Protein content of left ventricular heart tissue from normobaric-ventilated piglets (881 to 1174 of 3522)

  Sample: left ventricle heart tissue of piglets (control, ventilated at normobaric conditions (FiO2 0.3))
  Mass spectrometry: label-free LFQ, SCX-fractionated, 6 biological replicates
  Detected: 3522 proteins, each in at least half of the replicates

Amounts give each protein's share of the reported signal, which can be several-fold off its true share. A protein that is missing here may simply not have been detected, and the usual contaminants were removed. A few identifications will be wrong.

{"gene": "TIMM9", "name": "Mitochondrial import inner membrane translocase subunit", "amount (ppm)": 120}
{"gene": "MECR", "name": "Mitochondrial trans-2-enoyl-CoA reductase", "amount (ppm)": 120}
{"gene": "MT-CYB", "name": "Cytochrome b", "amount (ppm)": 120}
{"gene": "CNPY2", "name": "Canopy FGF signaling regulator 2", "amount (ppm)": 120}
{"gene": "ACTR1A", "name": "Alpha-centractin", "amount (ppm)": 120}
{"gene": "VAT1", "name": "Synaptic vesicle membrane protein VAT-1 homolog (Vesicle amine transport 1)", "amount (ppm)": 120}
{"gene": "BCL2L13", "name": "BCL2 like 13", "amount (ppm)": 120}
{"gene": "DYNLRB1", "name": "Dynein light chain roadblock", "amount (ppm)": 120}
{"gene": "ETHE1", "name": "ETHE1 persulfide dioxygenase", "amount (ppm)": 120}
{"gene": "RPL5", "name": "Large ribosomal subunit protein uL18", "amount (ppm)": 120}
{"gene": "CHMP5", "name": "Charged multivesicular body protein 5", "amount (ppm)": 120}
{"gene": "EIF4A2", "name": "ATP-dependent RNA helicase (EC 3.6.4.13)", "amount (ppm)": 120}
{"gene": "PFKL", "name": "ATP-dependent 6-phosphofructokinase (ATP-PFK) (Phosphofructokinase) (EC 2.7.1.11) (Phosphohexokinase)", "amount (ppm)": 120}
{"gene": "A0A287AW71", "name": "Large ribosomal subunit protein uL6 (60S ribosomal protein L9)", "amount (ppm)": 120}
{"gene": "MRPS7", "name": "28S ribosomal protein S7, mitochondrial (Mitochondrial ribosomal protein S7)", "amount (ppm)": 120}
{"gene": "PAFAH1B1", "name": "Platelet-activating factor acetylhydrolase IB subunit alpha", "amount (ppm)": 120}
{"gene": "RPL17", "name": "Large ribosomal subunit protein uL22 (60S ribosomal protein L17)", "amount (ppm)": 120}
{"gene": "A0A287A0X6", "name": "Laminin G domain-containing protein", "amount (ppm)": 120}
{"gene": "HOGA1", "name": "4-hydroxy-2-oxoglutarate aldolase, mitochondrial (EC 4.1.3.16) (Dihydrodipicolinate synthase-like) (Probable 2-keto-4-hydroxyglutarate aldolase)", "amount (ppm)": 120}
{"gene": "HSD17B8", "name": "(3R)-3-hydroxyacyl-CoA dehydrogenase", "amount (ppm)": 120}
{"gene": "ALDH9A1", "name": "4-trimethylaminobutyraldehyde dehydrogenase", "amount (ppm)": 120}
{"gene": "ECHDC2", "name": "Enoyl-CoA hydratase domain containing 2", "amount (ppm)": 120}
{"gene": "GNB2", "name": "G protein subunit beta 2", "amount (ppm)": 120}
{"gene": "A0A286ZYB0", "name": "deleted", "amount (ppm)": 120}
{"gene": "CMPK1", "name": "UMP-CMP kinase", "amount (ppm)": 120}
{"gene": "P02554", "name": "Tubulin beta chain", "amount (ppm)": 120}
{"gene": "ILF3", "name": "Interleukin enhancer binding factor 3", "amount (ppm)": 120}
{"gene": "APOH", "name": "Beta-2-glycoprotein 1 (Apolipoprotein H) (Beta-2-glycoprotein I)", "amount (ppm)": 120}
{"gene": "TFRC", "name": "Transferrin receptor protein 1", "amount (ppm)": 120}
{"gene": "F1S1N1", "name": "Uncharacterized protein", "amount (ppm)": 120}
{"gene": "STOM", "name": "Stomatin", "amount (ppm)": 120}
{"gene": "TOLLIP", "name": "Toll interacting protein", "amount (ppm)": 120}
{"gene": "GSN", "name": "Gelsolin", "amount (ppm)": 110}
{"gene": "SPO11", "name": "DNA topoisomerase (ATP-hydrolyzing) (EC 5.6.2.2)", "amount (ppm)": 110}
{"gene": "GPD1", "name": "Glycerol-3-phosphate dehydrogenase", "amount (ppm)": 110}
{"gene": "OPA1", "name": "Dynamin-like 120 kDa protein, mitochondrial (EC 3.6.5.5)", "amount (ppm)": 110}
{"gene": "PDK4", "name": "Protein-serine/threonine kinase (EC 2.7.11.-)", "amount (ppm)": 110}
{"gene": "GHITM", "name": "Growth hormone-inducible transmembrane protein (Growth hormone-inducible transmembrane protein isoform X1)", "amount (ppm)": 110}
{"gene": "EZR", "name": "Ezrin", "amount (ppm)": 110}
{"gene": "PDPR", "name": "Pyruvate dehydrogenase phosphatase regulatory subunit", "amount (ppm)": 110}
{"gene": "BCKDHA", "name": "2-oxoisovalerate dehydrogenase subunit alpha (EC 1.2.4.4) (Branched-chain alpha-keto acid dehydrogenase E1 component alpha chain)", "amount (ppm)": 110}
{"gene": "EPHX2", "name": "Bifunctional epoxide hydrolase 2", "amount (ppm)": 110}
{"gene": "YBX3", "name": "Y-box binding protein 3", "amount (ppm)": 110}
{"gene": "COX15", "name": "Cytochrome c oxidase assembly homolog COX15 (Cytochrome c oxidase assembly protein COX15 homolog isoform 1)", "amount (ppm)": 110}
{"gene": "TXNRD1", "name": "Thioredoxin reductase 1, cytoplasmic", "amount (ppm)": 110}
{"gene": "PSMC6", "name": "Proteasome 26S subunit, ATPase 6", "amount (ppm)": 110}
{"gene": "CAPZB", "name": "F-actin-capping protein subunit beta", "amount (ppm)": 110}
{"gene": "PHKB", "name": "Phosphorylase b kinase regulatory subunit", "amount (ppm)": 110}
{"gene": "PFDN6", "name": "Prefoldin subunit 6", "amount (ppm)": 110}
{"gene": "S100A11", "name": "Protein S100-A11", "amount (ppm)": 110}
{"gene": "SCCPDH", "name": "Uncharacterized protein", "amount (ppm)": 110}
{"gene": "RAD23B", "name": "UV excision repair protein RAD23", "amount (ppm)": 110}
{"gene": "GPX4", "name": "Phospholipid hydroperoxide glutathione peroxidase", "amount (ppm)": 110}
{"gene": "SEC61B", "name": "Protein transport protein Sec61 subunit beta", "amount (ppm)": 110}
{"gene": "ITIH4", "name": "Inter-alpha-trypsin inhibitor heavy chain 4", "amount (ppm)": 110}
{"gene": "RPS8", "name": "40S ribosomal protein S8", "amount (ppm)": 110}
{"gene": "PLIN3", "name": "Perilipin-3", "amount (ppm)": 110}
{"gene": "D2HGDH", "name": "D-2-hydroxyglutarate dehydrogenase", "amount (ppm)": 110}
{"gene": "PDAP1", "name": "PDGFA associated protein 1", "amount (ppm)": 110}
{"gene": "PSMB1", "name": "Proteasome subunit beta", "amount (ppm)": 110}
{"gene": "EEF1D", "name": "Eukaryotic translation elongation factor 1 delta", "amount (ppm)": 110}
{"gene": "RPL10A", "name": "Large ribosomal subunit protein uL1", "amount (ppm)": 110}
{"gene": "NRAP", "name": "Nebulin related anchoring protein (Nebulin-related-anchoring protein isoform 2)", "amount (ppm)": 110}
{"gene": "LMO7", "name": "LIM domain 7", "amount (ppm)": 110}
{"gene": "AIMP1", "name": "Aminoacyl tRNA synthetase complex interacting multifunctional protein 1", "amount (ppm)": 110}
{"gene": "IL6ST", "name": "Interleukin 6 cytokine family signal transducer (Interleukin 6 signal transducer)", "amount (ppm)": 110}
{"gene": "RHOA", "name": "Ras homolog family member A (Transforming protein RhoA isoform 1)", "amount (ppm)": 110}
{"gene": "COX7A2L", "name": "Cytochrome c oxidase subunit 7A2 like", "amount (ppm)": 110}
{"gene": "PLPBP", "name": "Pyridoxal phosphate homeostasis protein (PLP homeostasis protein) (Proline synthase co-transcribed bacterial homolog protein)", "amount (ppm)": 110}
{"gene": "DHRS7C", "name": "Dehydrogenase/reductase 7C", "amount (ppm)": 110}
{"gene": "ARF4", "name": "ADP-ribosylation factor", "amount (ppm)": 110}
{"gene": "ARHGDIB", "name": "Rho GDP dissociation inhibitor beta", "amount (ppm)": 110}
{"gene": "RAB11B", "name": "RAB11B, member RAS onco family", "amount (ppm)": 110}
{"gene": "MCCC2", "name": "methylcrotonoyl-CoA carboxylase", "amount (ppm)": 110}
{"gene": "DHX9", "name": "RNA helicase (EC 3.6.4.13) (DEAH box protein 9) (Nuclear DNA helicase II)", "amount (ppm)": 110}
{"gene": "SIRT2", "name": "Sirtuin 2", "amount (ppm)": 110}
{"gene": "SNTA1", "name": "Syntrophin alpha 1", "amount (ppm)": 110}
{"gene": "SYNM", "name": "Synemin", "amount (ppm)": 110}
{"gene": "C15H2orf88", "name": "Small membrane A-kinase anchor protein", "amount (ppm)": 110}
{"gene": "LETM1", "name": "Mitochondrial proton/calcium exchanger protein (Electroneutral mitochondrial K(+)/H(+)exchanger) (Leucine zipper-EF-hand-containing transmembrane protein 1)", "amount (ppm)": 110}
{"gene": "LOC110255782", "name": "Uncharacterized protein", "amount (ppm)": 110}
{"gene": "HNRNPM", "name": "Heteroous nuclear ribonucleoprotein M", "amount (ppm)": 100}
{"gene": "VPS35", "name": "Vacuolar protein sorting-associated protein 35", "amount (ppm)": 100}
{"gene": "SELENOW", "name": "Selenoprotein W", "amount (ppm)": 100}
{"gene": "CALD1", "name": "Caldesmon 1", "amount (ppm)": 100}
{"gene": "FECH", "name": "Ferrochelatase (EC 4.98.1.1)", "amount (ppm)": 100}
{"gene": "PSMD3", "name": "Proteasome 26S subunit, non-ATPase 3", "amount (ppm)": 100}
{"gene": "PSMC3", "name": "Proteasome 26S subunit, ATPase 3", "amount (ppm)": 100}
{"gene": "SGCG", "name": "Sarcoglycan gamma", "amount (ppm)": 100}
{"gene": "BCAM", "name": "Basal cell adhesion molecule", "amount (ppm)": 100}
{"gene": "PSMC1", "name": "26S protease regulatory subunit 4 (26S proteasome regulatory subunit 4 isoform a) (Proteasome 26S subunit, ATPase 1)", "amount (ppm)": 100}
{"gene": "PCNP", "name": "PEST proteolytic signal-containing nuclear protein", "amount (ppm)": 100}
{"gene": "CD34", "name": "CD34 molecule", "amount (ppm)": 100}
{"gene": "MYH14", "name": "Myosin heavy chain 14", "amount (ppm)": 100}
{"gene": "COX6A1", "name": "Cytochrome c oxidase subunit (Cytochrome c oxidase polypeptide VIa)", "amount (ppm)": 100}
{"gene": "MYL7", "name": "Myosin regulatory light chain 2, atrial isoform", "amount (ppm)": 100}
{"gene": "IQGAP1", "name": "IQ motif containing GTPase activating protein 1", "amount (ppm)": 100}
{"gene": "FLII", "name": "FLII actin remodeling protein", "amount (ppm)": 100}
{"gene": "PPP1R12B", "name": "Protein phosphatase 1 regulatory subunit", "amount (ppm)": 100}
{"gene": "ANP32B", "name": "Acidic leucine-rich nuclear phosphoprotein 32 family member", "amount (ppm)": 100}
{"gene": "ITIH2", "name": "Inter-alpha-trypsin inhibitor heavy chain H2", "amount (ppm)": 100}
{"gene": "POPDC2", "name": "Popeye domain containing 2 (Popeye domain-containing protein 2 isoform 1)", "amount (ppm)": 100}
{"gene": "PGLS", "name": "6-phosphogluconolactonase (6PGL) (EC 3.1.1.31)", "amount (ppm)": 100}
{"gene": "PSMB3", "name": "Proteasome subunit beta", "amount (ppm)": 100}
{"gene": "F1RX37", "name": "deleted", "amount (ppm)": 100}
{"gene": "SGCA", "name": "Sarcoglycan alpha", "amount (ppm)": 100}
{"gene": "ILF2", "name": "Interleukin enhancer-binding factor 2 (Interleukin enhancer-binding factor 2 isoform 1)", "amount (ppm)": 100}
{"gene": "CCT7", "name": "T-complex protein 1 subunit eta (TCP-1-eta) (CCT-eta)", "amount (ppm)": 100}
{"gene": "RAB18", "name": "Ras-related protein Rab-18", "amount (ppm)": 100}
{"gene": "MYH9", "name": "Myosin heavy chain 9", "amount (ppm)": 100}
{"gene": "CRYZ", "name": "Quinone oxidoreductase", "amount (ppm)": 100}
{"gene": "PSMD11", "name": "Proteasome 26S subunit, non-ATPase 11", "amount (ppm)": 100}
{"gene": "BCKDK", "name": "Protein-serine/threonine kinase (EC 2.7.11.-)", "amount (ppm)": 100}
{"gene": "GRIPAP1", "name": "GRIP1 associated protein 1", "amount (ppm)": 100}
{"gene": "ACTR3", "name": "Actin related protein 3", "amount (ppm)": 100}
{"gene": "SLC8A1", "name": "Sodium/calcium exchanger 1 (Na(+)/Ca(2+)-exchange protein 1) (Solute carrier family 8 member 1)", "amount (ppm)": 100}
{"gene": "GCDH", "name": "Glutaryl-CoA dehydrogenase, mitochondrial", "amount (ppm)": 100}
{"gene": "STOML2", "name": "Stomatin like 2", "amount (ppm)": 100}
{"gene": "CKAP4", "name": "Cytoskeleton associated protein 4", "amount (ppm)": 100}
{"gene": "EIF4A3", "name": "Eukaryotic initiation factor 4A-III", "amount (ppm)": 99}
{"gene": "LARS1", "name": "leucine--tRNA ligase (EC 6.1.1.4) (Leucyl-tRNA synthetase)", "amount (ppm)": 99}
{"gene": "F1RIS6", "name": "deleted", "amount (ppm)": 99}
{"gene": "RTCB", "name": "RNA-splicing ligase RtcB homolog", "amount (ppm)": 98}
{"gene": "EPRS1", "name": "Glutamyl-prolyl-tRNA synthetase 1", "amount (ppm)": 98}
{"gene": "PSMD5", "name": "26S proteasome non-ATPase regulatory subunit 5", "amount (ppm)": 98}
{"gene": "MMUT", "name": "Methylmalonyl-CoA mutase, mitochondrial", "amount (ppm)": 97}
{"gene": "K7GME6", "name": "deleted", "amount (ppm)": 97}
{"gene": "TLR3", "name": "Toll like receptor 3", "amount (ppm)": 97}
{"gene": "PSMB2", "name": "Proteasome subunit beta", "amount (ppm)": 97}
{"gene": "RPL18", "name": "Large ribosomal subunit protein eL18", "amount (ppm)": 97}
{"gene": "PLAA", "name": "Phospholipase A-2-activating protein isoform 2 (Phospholipase A2 activating protein)", "amount (ppm)": 97}
{"gene": "COQ6", "name": "Ubiquinone biosynthesis monooxygenase COQ6, mitochondrial (EC 1.14.13.-) (Coenzyme Q10 monooxygenase 6)", "amount (ppm)": 96}
{"gene": "RPL8", "name": "Large ribosomal subunit protein uL2 (60S ribosomal protein L8)", "amount (ppm)": 96}
{"gene": "KYAT1", "name": "Kynurenine aminotransferase 1", "amount (ppm)": 96}
{"gene": "F2", "name": "Prothrombin", "amount (ppm)": 96}
{"gene": "PPP2CB", "name": "Serine/threonine-protein phosphatase 2A catalytic subunit beta isoform", "amount (ppm)": 95}
{"gene": "WASHC4", "name": "WASH complex subunit 4", "amount (ppm)": 95}
{"gene": "RAB5A", "name": "Ras-related protein Rab-5A", "amount (ppm)": 95}
{"gene": "TIMM50", "name": "Mitochondrial import inner membrane translocase subunit TIM50", "amount (ppm)": 95}
{"gene": "PFN2", "name": "Profilin", "amount (ppm)": 94}
{"gene": "COASY", "name": "Bifunctional coenzyme A synthase", "amount (ppm)": 94}
{"gene": "COL6A6", "name": "Collagen type VI alpha 6 chain", "amount (ppm)": 94}
{"gene": "PLS3", "name": "Plastin 3", "amount (ppm)": 94}
{"gene": "SNX12", "name": "Sorting nexin 12", "amount (ppm)": 94}
{"gene": "COQ5", "name": "2-methoxy-6-polyprenyl-1,4-benzoquinol methylase, mitochondrial (EC 2.1.1.201) (Ubiquinone biosynthesis methyltransferase COQ5)", "amount (ppm)": 94}
{"gene": "MAT2A", "name": "S-adenosylmethionine synthase (EC 2.5.1.6)", "amount (ppm)": 94}
{"gene": "RRAS2", "name": "Ras-related protein R-Ras2", "amount (ppm)": 93}
{"gene": "RPS17", "name": "Small ribosomal subunit protein eS17", "amount (ppm)": 93}
{"gene": "TIMM10", "name": "Mitochondrial import inner membrane translocase subunit", "amount (ppm)": 93}
{"gene": "PPA1", "name": "inorganic diphosphatase (EC 3.6.1.1)", "amount (ppm)": 93}
{"gene": "ABHD10", "name": "Abhydrolase domain containing 10, depalmitoylase", "amount (ppm)": 93}
{"gene": "DYNC1H1", "name": "Dynein cytoplasmic 1 heavy chain 1", "amount (ppm)": 93}
{"gene": "F9", "name": "Coagulation factor IX", "amount (ppm)": 92}
{"gene": "DSTN", "name": "Destrin", "amount (ppm)": 92}
{"gene": "F1S9A4", "name": "EF-hand domain-containing protein", "amount (ppm)": 92}
{"gene": "TXNRD2", "name": "Thioredoxin reductase 2", "amount (ppm)": 92}
{"gene": "BASP1", "name": "Brain acid soluble protein 1", "amount (ppm)": 91}
{"gene": "PPP1R14C", "name": "Protein phosphatase 1 regulatory subunit 14", "amount (ppm)": 91}
{"gene": "RPL7A", "name": "Large ribosomal subunit protein eL8", "amount (ppm)": 91}
{"gene": "PPME1", "name": "Protein phosphatase methylesterase 1 (PME-1) (EC 3.1.1.-)", "amount (ppm)": 91}
{"gene": "SDR39U1", "name": "Short chain dehydrogenase/reductase family 39U member 1", "amount (ppm)": 90}
{"gene": "WFS1", "name": "Wolframin ER transmembrane glycoprotein", "amount (ppm)": 90}
{"gene": "XPO5", "name": "Exportin 5", "amount (ppm)": 90}
{"gene": "RAB2A", "name": "RAB2A, member RAS onco family (Ras-related protein Rab-2A isoform a)", "amount (ppm)": 90}
{"gene": "A0A286ZLI8", "name": "deleted", "amount (ppm)": 90}
{"gene": "SEPTIN2", "name": "Septin", "amount (ppm)": 90}
{"gene": "MOB1A", "name": "MOB kinase activator 1A (MOB kinase activator 1A isoform 1)", "amount (ppm)": 90}
{"gene": "COL14A1", "name": "Collagen type XIV alpha 1 chain", "amount (ppm)": 90}
{"gene": "TGFBI", "name": "Transforming growth factor-beta-induced protein ig-h3", "amount (ppm)": 89}
{"gene": "FBL", "name": "Fibrillarin", "amount (ppm)": 89}
{"gene": "STBD1", "name": "CBM20 domain-containing protein", "amount (ppm)": 89}
{"gene": "ACP1", "name": "Low molecular weight phosphotyrosine protein phosphatase", "amount (ppm)": 89}
{"gene": "A0A5G2QAQ4", "name": "deleted", "amount (ppm)": 89}
{"gene": "DCXR", "name": "Dicarbonyl and L-xylulose reductase (L-xylulose reductase isoform 1)", "amount (ppm)": 89}
{"gene": "DDX6", "name": "RNA helicase (EC 3.6.4.13)", "amount (ppm)": 89}
{"gene": "COPS7A", "name": "COP9 signalosome subunit 7A", "amount (ppm)": 89}
{"gene": "TJP1", "name": "Tight junction protein 1", "amount (ppm)": 89}
{"gene": "NIBAN1", "name": "Niban apoptosis regulator 1 (Protein Niban)", "amount (ppm)": 88}
{"gene": "SCAMP1", "name": "Secretory carrier-associated membrane protein 1", "amount (ppm)": 87}
{"gene": "TFG", "name": "Trafficking from ER to golgi regulator", "amount (ppm)": 87}
{"gene": "ERH", "name": "Enhancer of rudimentary homolog", "amount (ppm)": 87}
{"gene": "ENSA", "name": "Alpha-endosulfine", "amount (ppm)": 87}
{"gene": "A0A288CG38", "name": "deleted", "amount (ppm)": 87}
{"gene": "DYNLL2", "name": "Dynein light chain", "amount (ppm)": 87}
{"gene": "SEPTIN7", "name": "Septin", "amount (ppm)": 87}
{"gene": "TMX3", "name": "Protein disulfide-isomerase TMX3 isoform 1 (Thioredoxin related transmembrane protein 3)", "amount (ppm)": 86}
{"gene": "PFDN4", "name": "Prefoldin subunit 4", "amount (ppm)": 86}
{"gene": "PPM1B", "name": "protein-serine/threonine phosphatase (EC 3.1.3.16)", "amount (ppm)": 86}
{"gene": "TPT1", "name": "Translationally-controlled tumor protein", "amount (ppm)": 86}
{"gene": "RPL23", "name": "Large ribosomal subunit protein uL14", "amount (ppm)": 86}
{"gene": "A0A287ARU4", "name": "deleted", "amount (ppm)": 86}
{"gene": "IPO7", "name": "Importin 7", "amount (ppm)": 86}
{"gene": "DDX1", "name": "ATP-dependent RNA helicase (EC 3.6.4.13)", "amount (ppm)": 86}
{"gene": "CAND1", "name": "Cullin associated and neddylation dissociated 1", "amount (ppm)": 86}
{"gene": "PALMD", "name": "Palmdelphin", "amount (ppm)": 86}
{"gene": "KLHL41", "name": "Kelch like family member 41", "amount (ppm)": 86}
{"gene": "ISCA2", "name": "Iron-sulfur cluster assembly 2", "amount (ppm)": 85}
{"gene": "NAGK", "name": "N-acetyl-D-glucosamine kinase (EC 2.7.1.59) (GlcNAc kinase)", "amount (ppm)": 85}
{"gene": "CBR4", "name": "Carbonyl reductase 4 (Carbonyl reductase family member 4) (Carbonyl reductase family member 4 isoform X1)", "amount (ppm)": 85}
{"gene": "ALCAM", "name": "Activated leukocyte cell adhesion molecule", "amount (ppm)": 85}
{"gene": "CA2", "name": "Carbonic anhydrase (EC 4.2.1.1)", "amount (ppm)": 85}
{"gene": "OSTF1", "name": "Osteoclast-stimulating factor 1", "amount (ppm)": 85}
{"gene": "ASL", "name": "Argininosuccinate lyase", "amount (ppm)": 84}
{"gene": "NDUFAF7", "name": "Protein arginine methyltransferase NDUFAF7 (EC 2.1.1.320)", "amount (ppm)": 84}
{"gene": "ERP29", "name": "Endoplasmic reticulum resident protein 29", "amount (ppm)": 84}
{"gene": "UBXN1", "name": "UBX domain protein 1 (UBX domain-containing protein 1 isoform 3)", "amount (ppm)": 84}
{"gene": "SUB1", "name": "Activated RNA polymerase II transcriptional coactivator p15 (SUB1 homolog)", "amount (ppm)": 84}
{"gene": "NQO2", "name": "N-ribosyldihydronicotinamide:quinone reductase 2", "amount (ppm)": 84}
{"gene": "F1S5M9", "name": "deleted", "amount (ppm)": 84}
{"gene": "ITIH3", "name": "Inter-alpha-trypsin inhibitor heavy chain 3", "amount (ppm)": 84}
{"gene": "PSMC5", "name": "26S proteasome regulatory subunit 8", "amount (ppm)": 84}
{"gene": "SPRYD4", "name": "SPRY domain containing 4 (SPRY domain-containing protein 4)", "amount (ppm)": 84}
{"gene": "DENR", "name": "Density-regulated protein", "amount (ppm)": 83}
{"gene": "GMPR", "name": "GMP reductase (GMPR) (EC 1.7.1.7) (Guanosine 5'-monophosphate oxidoreductase) (Guanosine monophosphate reductase)", "amount (ppm)": 83}
{"gene": "HSPB8", "name": "Heat shock protein family B (small) member 8", "amount (ppm)": 83}
{"gene": "DSG2", "name": "Desmoglein 2", "amount (ppm)": 83}
{"gene": "ARPP19", "name": "cAMP-regulated phosphoprotein 19", "amount (ppm)": 83}
{"gene": "BPHL", "name": "Biphenyl hydrolase like", "amount (ppm)": 83}
{"gene": "ASRGL1", "name": "Isoaspartyl peptidase/L-asparaginase", "amount (ppm)": 83}
{"gene": "DNAJB4", "name": "DnaJ heat shock protein family (Hsp40) member B4", "amount (ppm)": 82}
{"gene": "MRPS14", "name": "28S ribosomal protein S14, mitochondrial (Mitochondrial ribosomal protein S14) (Mitoribosomal protein us14m, mrps14)", "amount (ppm)": 82}
{"gene": "HYOU1", "name": "Hypoxia up-regulated 1", "amount (ppm)": 82}
{"gene": "RPL14", "name": "Large ribosomal subunit protein eL14", "amount (ppm)": 82}
{"gene": "CLINT1", "name": "Clathrin interactor 1", "amount (ppm)": 82}
{"gene": "ATP6V1G2", "name": "V-type proton ATPase subunit G 2", "amount (ppm)": 82}
{"gene": "PSMB6", "name": "Proteasome subunit beta", "amount (ppm)": 82}
{"gene": "COMTD1", "name": "Catechol O-methyltransferase domain-containing protein 1 (Catechol-O-methyltransferase domain containing 1)", "amount (ppm)": 82}
{"gene": "SIRPA", "name": "Ig-like domain-containing protein", "amount (ppm)": 82}
{"gene": "IST1", "name": "IST1 homolog (Charged multivesicular body protein 8)", "amount (ppm)": 82}
{"gene": "DNAJA4", "name": "DnaJ heat shock protein family (Hsp40) member A4", "amount (ppm)": 81}
{"gene": "SYNCRIP", "name": "Synaptotagmin binding cytoplasmic RNA interacting protein", "amount (ppm)": 81}
{"gene": "PTPRM", "name": "protein-tyrosine-phosphatase (EC 3.1.3.48)", "amount (ppm)": 81}
{"gene": "BAG2", "name": "BAG cochaperone 2", "amount (ppm)": 81}
{"gene": "FITM2", "name": "Acyl-coenzyme A diphosphatase FITM2", "amount (ppm)": 81}
{"gene": "A0A287BPZ9", "name": "deleted", "amount (ppm)": 81}
{"gene": "ADPRS", "name": "ADP-ribosylserine hydrolase", "amount (ppm)": 80}
{"gene": "NUCB1", "name": "Nucleobindin 1", "amount (ppm)": 80}
{"gene": "ETFRF1", "name": "Electron transfer flavoprotein regulatory factor 1 (Electron transfer flavoprotein regulatory factor 1 isoform X1)", "amount (ppm)": 80}
{"gene": "GNB1", "name": "G protein subunit beta 1 (Guanine nucleotide-binding protein G(I)/G(S)/G(T) subunit beta-1 isoform X1)", "amount (ppm)": 80}
{"gene": "RPS21", "name": "Small ribosomal subunit protein eS21", "amount (ppm)": 80}
{"gene": "F1SLZ5", "name": "deleted", "amount (ppm)": 80}
{"gene": "SH3GLB1", "name": "Endophilin-B1 (SH3 domain-containing GRB2-like protein B1)", "amount (ppm)": 80}
{"gene": "ADSL", "name": "Adenylosuccinate lyase (ASL) (EC 4.3.2.2) (Adenylosuccinase)", "amount (ppm)": 80}
{"gene": "FLOT2", "name": "Flotillin", "amount (ppm)": 80}
{"gene": "GAPVD1", "name": "GTPase activating protein and VPS9 domains 1", "amount (ppm)": 80}
{"gene": "EIF4G1", "name": "Eukaryotic translation initiation factor 4 gamma 1", "amount (ppm)": 80}
{"gene": "L2HGDH", "name": "L-2-hydroxyglutarate dehydrogenase", "amount (ppm)": 79}
{"gene": "SSBP1", "name": "Single-stranded DNA-binding protein", "amount (ppm)": 79}
{"gene": "A0A287BJJ7", "name": "deleted", "amount (ppm)": 79}
{"gene": "PDXK", "name": "Pyridoxal kinase", "amount (ppm)": 79}
{"gene": "ZYX", "name": "Zyxin", "amount (ppm)": 79}
{"gene": "CTSB", "name": "Cathepsin B", "amount (ppm)": 79}
{"gene": "VPS25", "name": "Vacuolar protein-sorting-associated protein 25 (ESCRT-II complex subunit VPS25)", "amount (ppm)": 79}
{"gene": "ARPC5", "name": "Actin-related protein 2/3 complex subunit 5", "amount (ppm)": 79}
{"gene": "EIF4B", "name": "Eukaryotic translation initiation factor 4B", "amount (ppm)": 79}
{"gene": "PRMT5", "name": "Protein arginine N-methyltransferase 5 (EC 2.1.1.320)", "amount (ppm)": 78}
{"gene": "LMOD2", "name": "Leiomodin 2", "amount (ppm)": 78}
{"gene": "CLIP1", "name": "CAP-Gly domain containing linker protein 1", "amount (ppm)": 78}
{"gene": "PZP", "name": "Alpha-2-macroglobulin", "amount (ppm)": 78}
{"gene": "OAT", "name": "Ornithine aminotransferase (EC 2.6.1.13)", "amount (ppm)": 78}
{"gene": "RAD23A", "name": "UV excision repair protein RAD23", "amount (ppm)": 78}
{"gene": "SURF1", "name": "SURF1-like protein", "amount (ppm)": 78}
{"gene": "AKAP12", "name": "A-kinase anchoring protein 12", "amount (ppm)": 78}
{"gene": "LOC100739365", "name": "NIPSNAP domain-containing protein", "amount (ppm)": 78}
{"gene": "AARSD1", "name": "Alanyl-tRNA editing protein Aarsd1 (Alanyl-tRNA synthetase domain containing 1)", "amount (ppm)": 78}
{"gene": "MRPS9", "name": "28S ribosomal protein S9, mitochondrial (Mitochondrial ribosomal protein S9)", "amount (ppm)": 78}
{"gene": "KPNA4", "name": "Importin subunit alpha", "amount (ppm)": 78}
{"gene": "LOC100513346", "name": "Presequence translocase associated motor 16", "amount (ppm)": 77}
{"gene": "SRSF7", "name": "Serine and arginine rich splicing factor 7", "amount (ppm)": 77}
{"gene": "HNRNPL", "name": "Heterogeneous nuclear ribonucleoprotein L", "amount (ppm)": 77}
{"gene": "RTN3", "name": "Reticulon", "amount (ppm)": 77}
{"gene": "RPL22", "name": "Large ribosomal subunit protein eL22", "amount (ppm)": 77}
{"gene": "FETUB", "name": "Fetuin B (Fetuin-B isoform 1)", "amount (ppm)": 77}
{"gene": "MYADM", "name": "Myeloid associated differentiation marker", "amount (ppm)": 77}
{"gene": "PLGRKT", "name": "Plasminogen receptor with a C-terminal lysine", "amount (ppm)": 77}
{"gene": "ERP44", "name": "Endoplasmic reticulum protein 44", "amount (ppm)": 77}
{"gene": "HIKESHI", "name": "Protein Hikeshi", "amount (ppm)": 77}
{"gene": "A0A5G2QQW2", "name": "Alpha-soluble NSF attachment protein", "amount (ppm)": 77}
{"gene": "DDB1", "name": "DNA damage-binding protein 1 (Damage-specific DNA-binding protein 1)", "amount (ppm)": 77}
{"gene": "RPN1", "name": "Dolichyl-diphosphooligosaccharide--protein glycosyltransferase subunit 1", "amount (ppm)": 76}
{"gene": "RDH13", "name": "Retinol dehydrogenase 13 (Retinol dehydrogenase 13 isoform X1)", "amount (ppm)": 76}
{"gene": "FKBP4", "name": "peptidylprolyl isomerase (EC 5.2.1.8)", "amount (ppm)": 76}
{"gene": "PA2G4", "name": "Peptidase M24 domain-containing protein", "amount (ppm)": 76}
{"gene": "DNAJC11", "name": "DnaJ heat shock protein family (Hsp40) member C11", "amount (ppm)": 76}
{"gene": "SNRPD1", "name": "Small nuclear ribonucleoprotein Sm D1 (snRNP core protein D1)", "amount (ppm)": 76}
{"gene": "DDX3X", "name": "RNA helicase (EC 3.6.4.13)", "amount (ppm)": 76}
{"gene": "CRYL1", "name": "Lambda-crystallin homolog", "amount (ppm)": 76}
{"gene": "RDX", "name": "Radixin", "amount (ppm)": 76}
{"gene": "F1RGC0", "name": "Large ribosomal subunit protein uL15 (60S ribosomal protein L27a)", "amount (ppm)": 76}
{"gene": "A0A5G2R965", "name": "Uncharacterized protein", "amount (ppm)": 76}
{"gene": "ALAD", "name": "Delta-aminolevulinic acid dehydratase (EC 4.2.1.24)", "amount (ppm)": 76}
{"gene": "PEPD", "name": "Peptidase D", "amount (ppm)": 76}
{"gene": "PSMD12", "name": "26S proteasome non-ATPase regulatory subunit 12 (26S proteasome non-ATPase regulatory subunit 12 isoform 1) (Proteasome 26S subunit, non-ATPase 12)", "amount (ppm)": 76}
{"gene": "A0A287ARE6", "name": "deleted", "amount (ppm)": 75}